## At5g57370 – U4/U6.U5 small nuclear ribonucleoprotein in Arabidopsis thaliana

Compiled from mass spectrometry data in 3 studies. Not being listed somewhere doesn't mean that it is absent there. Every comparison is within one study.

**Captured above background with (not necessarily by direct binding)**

- pull-downs with beads from nucleoplasmic protein extract of Arabidopsis thaliana | AtGRP7 RNA-bait pull-down vs empty beads | 5.6x (n=4)
- streptavidin pull-downs from 10-day-old Arabidopsis thaliana seedlings | PININ-TurboID vs TurboID-YFP control | 6.3x (n=3)

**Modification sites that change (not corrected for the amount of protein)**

- S96 and/or S98 phosphorylation (AT5G57370): Arabidopsis thaliana suspension cell cultures | phosphate vs phosphate-starved | quantified only in starved (n=4)